# 26S proteasome non-ATPase regulatory subunit 2 (PSMD2) in Macaca fascicularis [A0A2K5WKL9]

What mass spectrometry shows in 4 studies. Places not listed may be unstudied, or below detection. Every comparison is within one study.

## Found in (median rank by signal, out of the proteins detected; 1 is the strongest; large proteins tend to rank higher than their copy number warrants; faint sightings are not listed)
- cerebral cortex: rank 440 of 5300 (1 study)
- spinal cord: rank 470 of 5200 (1 study)
- sperm: rank 300 of 1500 (1 study)
- liver: rank 940 of 4300 (1 study)

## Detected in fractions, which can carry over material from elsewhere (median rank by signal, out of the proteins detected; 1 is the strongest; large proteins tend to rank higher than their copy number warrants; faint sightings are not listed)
- cerebral cortex, synaptosomes: rank 1500 of 7900 (1 study)